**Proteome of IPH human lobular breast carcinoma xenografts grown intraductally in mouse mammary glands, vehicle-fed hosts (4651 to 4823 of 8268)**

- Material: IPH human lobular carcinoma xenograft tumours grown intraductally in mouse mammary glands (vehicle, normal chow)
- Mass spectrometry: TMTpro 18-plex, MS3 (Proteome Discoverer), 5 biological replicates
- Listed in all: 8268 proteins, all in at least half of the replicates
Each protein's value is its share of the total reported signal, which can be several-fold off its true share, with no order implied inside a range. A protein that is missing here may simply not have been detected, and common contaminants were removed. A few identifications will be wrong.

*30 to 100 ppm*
Abcb8 from Mus musculus; Acot13 from Mus musculus; ACTL6A from Homo sapiens; Adgre5 from Mus musculus; ADSS1 from Homo sapiens; AMDHD1 from Homo sapiens; Arhgap5 from Mus musculus; ARID1B from Homo sapiens; ARK2N from Homo sapiens; ARMC6 from Homo sapiens; Aspa from Mus musculus; ATAD2 from Homo sapiens; ATG2B from Homo sapiens; C2orf49 from Homo sapiens; Casp6 from Mus musculus; Cbfb from Mus musculus; CC2D1A from Homo sapiens; Ccdc93 from Mus musculus; Cd74 from Mus musculus; Cdc37 from Mus musculus.
Cend1 from Mus musculus; CES2 from Homo sapiens; Cgn from Mus musculus; Chchd2 from Mus musculus; CHMP3 from Homo sapiens; Cisd1 from Mus musculus; Cnot2 from Mus musculus; Cnot7 from Mus musculus; COA4 from Homo sapiens; COG6 from Homo sapiens; COPB2 from Homo sapiens; CORO7 from Homo sapiens; Cpn1 from Mus musculus; CUL7 from Homo sapiens; DCTN5 from Homo sapiens; DDX46 from Homo sapiens; Diablo from Mus musculus; DIMT1 from Homo sapiens; Dnaja1 from Mus musculus; DNAJC11 from Homo sapiens.
DNAJC19 from Homo sapiens; DNAJC3 from Homo sapiens; DNAJC8 from Homo sapiens; DR1 from Homo sapiens; Dync1li1 from Mus musculus; EGLN1 from Homo sapiens; Ehhadh from Mus musculus; Eif3a from Mus musculus; ELAVL1 from Homo sapiens; EPHB3 from Homo sapiens; EXD2 from Homo sapiens; EXOSC4 from Homo sapiens; Faim from Mus musculus; FAM234A from Homo sapiens; FBLN5 from Homo sapiens; FHIT from Homo sapiens; Fhl2 from Mus musculus; FOXA1 from Homo sapiens; Fyb1 from Mus musculus; Galnt1 from Mus musculus.
Gart from Mus musculus; GNAO1 from Homo sapiens; Gnpda1 from Mus musculus; Golga3 from Mus musculus; Gp1ba from Mus musculus; GPAM from Homo sapiens; Grn from Mus musculus; HEATR6 from Homo sapiens; Hk1 from Mus musculus; HNRNPA0 from Homo sapiens; Homer1 from Mus musculus; Hspa12a from Mus musculus; Igfals from Mus musculus; Ilf3 from Mus musculus; IRF2 from Homo sapiens; ISCA1 from Homo sapiens; Isoc1 from Mus musculus; ITGA9 from Homo sapiens; KAT6A from Homo sapiens; Kif11 from Mus musculus.
Krt18 from Mus musculus; Lamp2 from Mus musculus; Lamtor2 from Mus musculus; LHPP from Homo sapiens; Ltf from Mus musculus; Maea from Mus musculus; Mapk3 from Mus musculus; Mbl2 from Mus musculus; Mcur1 from Mus musculus; MKI67 from Homo sapiens; MKRN1 from Homo sapiens; Mlkl from Mus musculus; MNAT1 from Homo sapiens; MRPL57 from Homo sapiens; MTA3 from Homo sapiens; MTX2 from Homo sapiens; MXRA7 from Homo sapiens; MYEF2 from Homo sapiens; NAAA from Homo sapiens; NCALD from Homo sapiens.
Ncam1 from Mus musculus; Nono from Mus musculus; NQO1 from Homo sapiens; NRAS from Homo sapiens; NSMCE3 from Homo sapiens; ORC2 from Homo sapiens; OSTF1 from Homo sapiens; PAFAH1B2 from Homo sapiens; Pals2 from Mus musculus; PC from Homo sapiens; PDCL3 from Homo sapiens; Pde2a from Mus musculus; PDE6D from Homo sapiens; Pecr from Mus musculus; Pgam5 from Mus musculus; Phgdh from Mus musculus; PIP4K2A from Homo sapiens; Plbd1 from Mus musculus; POLR2G from Homo sapiens; POLR2L from Homo sapiens.
PPFIBP2 from Homo sapiens; Ppp1r12b from Mus musculus; PPP6R2 from Homo sapiens; Prrc2c from Mus musculus; Psmb8 from Mus musculus; Psmd5 from Mus musculus; Ptgr2 from Mus musculus; PYGL from Homo sapiens; PYGO2 from Homo sapiens; Q91WE4 (UPF0729 protein C18orf32 homolog) from Mus musculus; Qars1 from Mus musculus; QDPR from Homo sapiens; Rab11fip5 from Mus musculus; RAB33B from Homo sapiens; RALGAPA2 from Homo sapiens; Relch from Mus musculus; RING1 from Homo sapiens; RNASEH2A from Homo sapiens; RNASEL from Homo sapiens; RRP15 from Homo sapiens.
Rufy2 from Mus musculus; Sap130 from Mus musculus; Sema3c from Mus musculus; SF3B5 from Homo sapiens; SFXN5 from Homo sapiens; SHMT1 from Homo sapiens; Slc27a1 from Mus musculus; SMARCD2 from Homo sapiens; SPC24 from Homo sapiens; SYP from Homo sapiens; Tbc1d4 from Mus musculus; TDRKH from Homo sapiens; TGFB3 from Homo sapiens; Tnni2 from Mus musculus; TNPO2 from Homo sapiens; TPK1 from Homo sapiens; TPMT from Homo sapiens; Tpsb2 from Mus musculus; TRIP12 from Homo sapiens; Tst from Mus musculus.
UBE2E1 from Homo sapiens; UBE2G2 from Homo sapiens; UBE2V1 from Homo sapiens; Ugt1a6 from Mus musculus; Usp5 from Mus musculus; UTP20 from Homo sapiens; Vdac1 from Mus musculus; VPS8 from Homo sapiens; WASL from Homo sapiens; YARS2 from Homo sapiens; YJU2 from Homo sapiens; ZNF687 from Homo sapiens; ZSCAN18 from Homo sapiens.